**Homo sapiens OPTN Optineurin [Q96CV9] (entries 1 to 266 of 798)**

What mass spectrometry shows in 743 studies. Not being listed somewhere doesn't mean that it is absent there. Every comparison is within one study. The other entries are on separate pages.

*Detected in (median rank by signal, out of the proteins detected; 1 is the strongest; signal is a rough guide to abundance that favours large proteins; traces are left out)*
- renal proximal tubular epithelial cells | #210 of 7500 (1 study)
- renal proximal tubular epithelial cells (Homo sapiens with BK polyomavirus) | #220 of 7500 (1 study)
- osteoblasts | #240 of 7100 (1 study)
- urothelial cells (Homo sapiens with BK polyomavirus) | #400 of 7500 (1 study)
- urothelial cells | #410 of 7500 (1 study)
- HCA2 fibroblasts | #280 of 2000 (1 study)
- MRC-5 cells (Homo sapiens with Simian adenovirus Y25 with Severe acute respiratory syndrome coronavirus 2) | #510 of 5900 (1 study)
- iPSC-derived retinal pigment epithelium | #600 of 7600 (1 study)
- CD4+CCR6+ T cells | #550 of 5000 (1 study)
- HFFF2 cells | #630 of 6700 (1 study)
- mesenchymal stem cells | #620 of 6300 (3 studies, 510 to 1700)
- mesangial cells | #670 of 6800 (1 study)
- luminal progenitor cells | #620 of 5800 (1 study)
- prefrontal cortex | #760 of 8500 (1 study)
- enteroids | #700 of 6300 (1 study)
- LM2 cells | #780 of 7400 (1 study)
- K029A cells | #740 of 6600 (1 study)
- JJN-3 cells | #870 of 8400 (1 study)
- fibroblasts (Homo sapiens with Murine respirovirus) | #840 of 7300 (1 study)
- BT-549 cells | #750 of 5900 (4 studies, 530 to 2300)
- synovial membrane | #830 of 7000 (1 study)
- kidney tubular epithelial cells | #1000 of 9200 (1 study)
- HFFF-TERT fibroblasts | #890 of 6900 (2 studies, 580 to 1200)
- pericytes (Homo sapiens with Severe acute respiratory syndrome coronavirus 2) | #910 of 6500 (1 study)
- iPSC-derived astrocytes (Homo sapiens with JC polyomavirus) | #1000 of 7600 (1 study)
- HFFF-TERT fibroblasts (Homo sapiens with Vaccinia virus) | #980 of 6900 (2 studies, 660 to 1300)
- pericytes (Homo sapiens with Human immunodeficiency virus 1 with Severe acute respiratory syndrome coronavirus 2) | #950 of 6500 (1 study)
- ovarian clear cell carcinoma cells | #940 of 6100 (1 study)
- SNU-387 cells | #970 of 6300 (2 studies, 130 to 1800)
- SNU-423 cells | #1000 of 6600 (1 study)
- synovial fibroblasts | #780 of 4100 (2 studies, 400 to 1200)
- blood platelets | #750 of 3700 (2 studies, 740 to 760)
- reticulocytes | #430 of 1200 (1 study)
- bone marrow stromal stem cells | #760 of 3700 (1 study)
- HFFF2 cells (Homo sapiens with Human betaherpesvirus 5) | #1000 of 6800 (1 study)
- endothelial cells | #830 of 4300 (1 study)
- valve interstitial cells | #1100 of 7600 (1 study)
- coronary artery smooth muscle cells | #770 of 3600 (2 studies, 730 to 810)
- HLE-B3 cells | #900 of 4600 (1 study)
- MRC-5 cells | #930 of 4700 (2 studies, 450 to 1400)
- hepatic stellate cells | #1100 of 6400 (1 study)
- memory T cells | #1000 of 5500 (1 study)
- TIG-3 cells | #1100 of 6700 (1 study)
- bronchial epithelial cells (Homo sapiens with Severe acute respiratory syndrome-related coronavirus) | #1000 of 5400 (1 study)
- MDA-MB-231-LM2 cells | #1000 of 5600 (1 study)
- pleura | #1000 of 5500 (1 study)
- retinal pigment epithelium | #1200 of 7100 (1 study)
- fibroblasts (Homo sapiens with human cytomegalovirus) | #1100 of 6600 (1 study)
- HaCaT cells (Homo sapiens with Human alphaherpesvirus 1) | #1100 of 5800 (1 study)
- A-498 cells | #1200 of 7400 (1 study)
- bronchial epithelial cells (Homo sapiens with Severe acute respiratory syndrome coronavirus 2) | #1100 of 5400 (1 study)
- pancreatic neuroendocrine neoplasm | #1200 of 7000 (1 study)
- entorhinal cortex | #1000 of 4800 (1 study)
- MNT-1 cells | #1100 of 5800 (2 studies)
- Tig120 fibroblasts | #880 of 3500 (1 study)
- regulatory T cells | #840 of 3100 (1 study)
- pericytes | #1200 of 6500 (1 study)
- giant cell tumor of bone cells | #1300 of 7000 (1 study)
- skin-derived mast cells | #980 of 4100 (1 study)
- bone marrow plasma cells | #1200 of 5900 (1 study)
- right atrium | #1100 of 5200 (2 studies, 960 to 1300)
- perirhinal cortex | #1100 of 4900 (1 study)
- SGBS preadipocytes | #790 of 2600 (1 study)
- liver spheroids | #1200 of 5900 (1 study)
- left atrium | #1100 of 5300 (1 study)
- A549-hACE2 cells | #1300 of 6700 (1 study)
- hippocampal graft (Homo sapiens with Mus musculus) | #1400 of 7600 (1 study)
- A549-hACE2 cells (Homo sapiens with Severe acute respiratory syndrome coronavirus 2) | #1300 of 6700 (1 study)
- bone marrow reticulocytes | #670 of 1700 (1 study)
- red blood cells | #410 of 660 (2 studies, 340 to 490)
- choroid plexus organoids | #1300 of 6300 (1 study)
- A549 cells (Homo sapiens with Severe acute respiratory syndrome coronavirus 2) | #1300 of 6000 (2 studies, 870 to 1600)
- bronchial epithelial cells | #990 of 3700 (3 studies, 930 to 1900)
- 1BR3-hTERT cells | #1400 of 7400 (1 study)
- HFFF-TERT fibroblasts (Homo sapiens with Human betaherpesvirus 5) | #1400 of 7000 (2 studies, 810 to 1900)
- testis | #1200 of 5700 (1 study)
- dermal lymphatic endothelial cells | #1100 of 4600 (1 study)
- liver sinusoidal endothelial cells | #1400 of 6800 (1 study)
- decidua | #750 of 1900 (1 study)
- low-grade serous ovarian carcinoma cell lines | #1300 of 5500 (1 study)
- iPSC-derived neuronal cells | #1500 of 7600 (1 study)
- peripheral blood mononuclear cells | #1400 of 5900 (5 studies, 64 to 3500)
- CA1 region of hippocampus | #1300 of 5300 (1 study)
- gingival fibroblasts (Homo sapiens with Human alphaherpesvirus 1) | #1300 of 5200 (1 study)
- SK-OV-3 cells | #1200 of 3900 (3 studies, 1000 to 2800)
- induced regulatory T cells | #1100 of 3500 (1 study)
- cancer cell lines | #1600 of 7300 (1 study)
- DAOY cells | #1500 of 5900 (2 studies, 940 to 2000)
- iPSC-derived neural cells | #1700 of 8300 (1 study)
- meibomian gland carcinoma cells | #1200 of 3800 (1 study)
- lens | #600 of 980 (1 study)
- soleus muscle | #1300 of 4700 (2 studies, 1100 to 1500)
- pancreatic tumor | #1700 of 8200 (2 studies, 1400 to 2000)
- CD3+ T cells | #1100 of 3100 (1 study)
- SK-N-SH cells (Homo sapiens with Severe acute respiratory syndrome coronavirus 2) | #1300 of 4600 (1 study)
- LX-2 cells | #1600 of 7300 (2 studies, 1500 to 1800)
- cervical squamous cell carcinoma cells | #1500 of 6300 (1 study)
- midbrain organoids | #1300 of 4400 (2 studies, 1100 to 1400)
- CD8+ T cells | #880 of 2100 (3 studies, 780 to 1700)
- hippocampus | #1200 of 4200 (3 studies, 820 to 1700)
- NCI-H838 cells | #1100 of 3100 (1 study)
- carotid atherosclerotic plaque | #1300 of 4400 (1 study)
- premotor cortex | #1200 of 3700 (1 study)
- NCI-H929 cells | #1800 of 8500 (1 study)
- KMS-34 cells | #1300 of 4700 (1 study)
- internal thoracic artery endothelial cells | #1100 of 3000 (1 study)
- ARPE-19 cells | #1600 of 6600 (2 studies, 1500 to 1700)
- epidermis | #990 of 2400 (2 studies, 660 to 1300)
- skeletal muscle myotubes | #1200 of 3400 (2 studies, 760 to 1600)
- bone marrow mesenchymal stem cells | #1500 of 5500 (2 studies, 790 to 2200)
- SaOS-2 cells | #1700 of 7000 (1 study)
- conventional CD4+ T cells | #1100 of 3000 (1 study)
- activated CD4+ T cells | #1200 of 3400 (1 study)
- WI-38 cells | #1000 of 2500 (1 study)
- BJ fibroblasts | #1000 of 2500 (1 study)
- embryoid bodies | #1700 of 7200 (1 study)
- AC16 cells (Homo sapiens with Severe acute respiratory syndrome coronavirus 2) | #1300 of 4400 (1 study)
- HGEK-16 gingival keratinocytes (Homo sapiens with Aggregatibacter aphrophilus with Aggregatibacter actinomycetemcomitans) | #1200 of 3300 (1 study)
- T cells | #1300 of 3700 (5 studies, 770 to 2900)
- CD4+ T cells | #1800 of 7700 (3 studies, 1300 to 4800)
- olfactory neuroepithelial cells | #1100 of 2900 (1 study)
- glioblastoma cells | #1800 of 7200 (3 studies, 1300 to 2700)
- lung microvascular endothelial cells | #1400 of 4600 (1 study)
- iPSC-derived dopaminergic neurons | #2000 of 8800 (1 study)
- T47D cells | #1600 of 5600 (3 studies, 1600 to 1900)
- COR-L24 cells | #2000 of 8500 (1 study)
- KGN cells | #1400 of 4100 (3 studies, 1000 to 1400)
- mitral valve | #1200 of 3000 (1 study)
- HGEK-16 gingival keratinocytes (Homo sapiens with Aggregatibacter actinomycetemcomitans) | #1200 of 3300 (1 study)
- BJ-5ta cells | #1700 of 6400 (1 study)
- NALM-6 cells | #2000 of 8100 (1 study)
- HGEK-16 gingival keratinocytes | #1200 of 3100 (1 study)
- motor cortex | #1200 of 3000 (1 study)
- muscle-tendon tissue | #1200 of 3000 (1 study)
- tear fluid | #1200 of 3100 (3 studies, 500 to 1300)
- pancreatic cancer cell lines | #1300 of 3500 (1 study)
- white matter | #1300 of 3600 (3 studies, 720 to 2200)
- HFF-1 cells (Homo sapiens with Human betaherpesvirus 5) | #1600 of 5100 (1 study)
- cultured breast cell line | #1900 of 6900 (1 study)
- skin fibroblasts | #1400 of 3900 (8 studies, middle half 1200 to 1600)
- nasal epithelium ALI culture (Homo sapiens with Severe acute respiratory syndrome coronavirus 2) | #1500 of 4300 (1 study)
- skeletal muscle fibers | #1100 of 2400 (4 studies, 840 to 2000)
- HGEK-16 gingival keratinocytes (Homo sapiens with Aggregatibacter aphrophilus) | #1300 of 3300 (1 study)
- MCF7 and T47D cells | #2000 of 7400 (1 study)
- kidney cortex | #1800 of 6200 (1 study)
- colorectal cancer organoids | #1600 of 4600 (2 studies, 820 to 2300)
- HFFF-TERT fibroblasts (Homo sapiens with human cytomegalovirus) | #1700 of 5800 (1 study)
- naive T cells | #1700 of 5400 (1 study)
- dental pulp stem cells | #1500 of 4400 (1 study)
- frontal cortex | #1100 of 2400 (2 studies, 980 to 1300)
- platelets | #1400 of 3500 (3 studies, 810 to 2700)
- cardiac fibroblasts | #1300 of 3200 (2 studies, 1100 to 1600)
- kidney tubulointerstitium | #1900 of 6800 (1 study)
- dermal microvascular endothelial cells | #1900 of 6700 (2 studies, 580 to 3300)
- craniopharyngioma | #1700 of 5300 (1 study)
- LS1034 cells | #2100 of 7900 (1 study)
- Hep3B2.1-7 cells | #1900 of 6600 (1 study)
- heart left ventricle | #2000 of 6800 (2 studies, 740 to 3200)
- SeAx cells | #1400 of 3500 (1 study)
- substantia nigra | #1700 of 5000 (2 studies, 1300 to 2100)
- RKO cells | #2000 of 7000 (5 studies, 1200 to 4100)
- nasal epithelium ALI culture | #1600 of 4300 (1 study)
- OVCAR-8 cells | #1900 of 6300 (2 studies, 1500 to 2300)
- temporal cortex | #1700 of 4800 (2 studies, 1500 to 1800)
- neurons | #1800 of 5800 (1 study)
- myoblasts (Homo sapiens with Zika virus) | #1400 of 3300 (1 study)
- SKOV3-IP1 cells | #1900 of 6300 (1 study)
- astrocytes (Homo sapiens with Severe acute respiratory syndrome coronavirus 2) | #1800 of 5600 (1 study)
- coronary artery endothelial cells | #1700 of 4700 (3 studies, 1300 to 2300)
- myoblasts | #1400 of 3400 (1 study)
- induced neurons | #2000 of 6700 (4 studies, 1400 to 4400)
- Caco-2 cells (Homo sapiens with Severe acute respiratory syndrome coronavirus 2) | #1800 of 5200 (3 studies, 1800 to 1900)
- HK-2 cells (Homo sapiens with Severe acute respiratory syndrome coronavirus 2) | #1600 of 4300 (1 study)
- MDA-MB-231 cells | #1700 of 4800 (28 studies, middle half 1200 to 2300)
- dorsolateral prefrontal cortex | #1300 of 2800 (1 study)
- cerebral cortex | #1900 of 5500 (4 studies, 870 to 3900)
- iPSC-derived myoblasts | #1900 of 5700 (1 study)
- dermal fibroblasts | #1900 of 5300 (8 studies, middle half 1300 to 2000)
- KBM-7 cells | #2200 of 7500 (1 study)
- esophagus | #2000 of 5800 (3 studies, 1300 to 3600)
- HFF-1 cells (Homo sapiens with Monkeypox virus) | #1400 of 3000 (1 study)
- glioma stem cells | #2400 of 8500 (2 studies, 400 to 4300)
- SUM159PT cells | #1900 of 5600 (3 studies, 790 to 2800)
- SW1990 cells | #2200 of 7000 (1 study)
- OKF6/TERT1 cells | #1700 of 4100 (1 study)
- JeKo-1 cells | #1900 of 5500 (1 study)
- ERα-CALUX cells | #1800 of 4700 (1 study)
- bone marrow mesenchymal stromal cells | #1800 of 4800 (2 studies, 1200 to 2400)
- osteosarcoma cells | #2200 of 7100 (1 study)
- skin mast cells | #1400 of 2900 (1 study)
- mature monocyte-derived dendritic cells (Homo sapiens with human herpesvirus 2) | #1600 of 3800 (1 study)
- umbilical cord blood | #1200 of 2200 (1 study)
- CD34+ hematopoietic stem/progenitor cells | #2200 of 7000 (1 study)
- MM.1S cells | #2000 of 5400 (7 studies, 600 to 3200)
- DKFZ-BT40 cells | #2000 of 5600 (1 study)
- colon submucosa/wall | #1500 of 3000 (1 study)
- skin | #1700 of 3700 (5 studies, 690 to 2800)
- BLM cells | #2400 of 7700 (1 study)
- amnion | #1200 of 2100 (1 study)
- cartilage chondrocytes | #1500 of 3100 (1 study)
- SNU-C5 cells (Homo sapiens with Escherichia coli) | #2600 of 9100 (1 study)
- AsPC-1 cells | #1800 of 4600 (2 studies, 1500 to 2200)
- T24 cells | #2400 of 7700 (2 studies, 1300 to 3500)
- tumor interstitial fluid | #1300 of 2200 (1 study)
- MEL202 R625G-DEG cells | #2400 of 7900 (1 study)
- RPTEC/TERT1 cells | #1600 of 3300 (2 studies, 1400 to 1700)
- middle temporal gyrus | #1600 of 3200 (1 study)
- skeletal muscle | #1500 of 3100 (8 studies, middle half 1200 to 2000)
- double-positive cells | #2100 of 5800 (1 study)
- SNU-C5 cells | #2500 of 8000 (1 study)
- mammary epithelial and breast cancer cell lines | #1800 of 4300 (1 study)
- monocyte-derived macrophages | #2100 of 5700 (4 studies, 1300 to 2200)
- left atrial appendage | #1300 of 2200 (1 study)
- A549-ACE2 cells (Homo sapiens with Severe acute respiratory syndrome coronavirus 2) | #2200 of 6000 (2 studies, 1300 to 3100)
- granulosa cells | #2000 of 5200 (2 studies, 1600 to 2400)
- limbal epithelial stem cells | #1800 of 4100 (1 study)
- epidermal keratinocytes | #1500 of 2900 (3 studies, 800 to 2200)
- microglia | #2400 of 7200 (1 study)
- B cells | #2000 of 4900 (2 studies, 1900 to 2000)
- colon cancer cells | #2200 of 6100 (1 study)
- astrocytes (Homo sapiens with Human immunodeficiency virus 1 with Severe acute respiratory syndrome coronavirus 2) | #2100 of 5600 (1 study)
- fibroblasts | #2400 of 6800 (5 studies, 820 to 3100)
- adrenal medulla | #1400 of 2400 (1 study)
- hTERT RPE-1 cells | #2500 of 7100 (3 studies, 860 to 2500)
- kidney tubules | #2000 of 5000 (1 study)
- HaCaT cells | #2500 of 7100 (4 studies, 960 to 3900)
- Hs 578T cells | #2200 of 5600 (2 studies, 1300 to 3100)
- cultured adipocytes | #2300 of 6000 (1 study)
- foreskin fibroblasts | #1600 of 3000 (3 studies, 140 to 1700)
- BT40 cells | #2000 of 4600 (1 study)
- lymphoma cell lines | #2800 of 9100 (1 study)
- epidermis of skin equivalent | #1800 of 3700 (1 study)
- anterior lens capsule | #2200 of 5500 (1 study)
- HUVEC | #2600 of 7500 (4 studies, 960 to 4200)
- CD8+ T cell clones | #1600 of 2800 (1 study)
- Calu-3 cells (Homo sapiens with Severe acute respiratory syndrome coronavirus 2) | #2600 of 7400 (3 studies, 2200 to 5100)
- NCI-H2030 cells | #2400 of 6500 (2 studies, 2300 to 2500)
- tumor | #2400 of 6200 (1 study)
- Caco-2 cells | #2300 of 6000 (4 studies, 1500 to 3200)
- A549-ACE2 cells | #2300 of 6000 (2 studies, 1500 to 3200)
- H1792 cells | #1600 of 2900 (1 study)
- THP-1 macrophages | #2100 of 4800 (3 studies, 1100 to 3300)
- sensorimotor cortex | #1700 of 3200 (1 study)
- HUVEC-CS cells | #2400 of 5900 (1 study)
- astrocytes | #2100 of 4800 (2 studies, 2000 to 2300)
- adipose tissue mast cells | #1700 of 3000 (1 study)
- embryonic stem cells | #2900 of 9000 (3 studies, 2600 to 4700)
- iPSC-derived neurons | #2700 of 7500 (2 studies, 1900 to 3400)
- brain | #2200 of 5100 (3 studies, 1800 to 3700)
- RCC4 cells | #2500 of 6300 (1 study)
- A549 cells (Homo sapiens with Influenza A virus) | #2900 of 8600 (3 studies, 2400 to 3600)
- HBEC3-KT cells | #2100 of 4600 (1 study)
- trophoblast stem cells | #2000 of 4400 (1 study)
- lung | #2400 of 5800 (3 studies, 2000 to 3800)
- left ventricle | #2200 of 5000 (5 studies, 1200 to 2200)
- head and neck squamous cell carcinoma tumor | #3000 of 9200 (1 study)
- colorectal tumor | #3100 of 10000 (1 study)
- Panc 10.05 cells | #2300 of 5500 (1 study)
- paraganglioma | #1800 of 3500 (1 study)
- brown adipocytes | #1700 of 3100 (1 study)
- RPE1 cells | #1900 of 3800 (4 studies, 1000 to 3000)
- OCI-AML3 cells | #2400 of 6000 (1 study)
- fibroblasts (Homo sapiens with Human betaherpesvirus 5) | #2600 of 6900 (1 study)
- LM3 cells | #2300 of 5300 (1 study)
- pancreatic stellate cells | #1600 of 2600 (2 studies, 650 to 2600)
- H226 cells | #1800 of 3100 (1 study)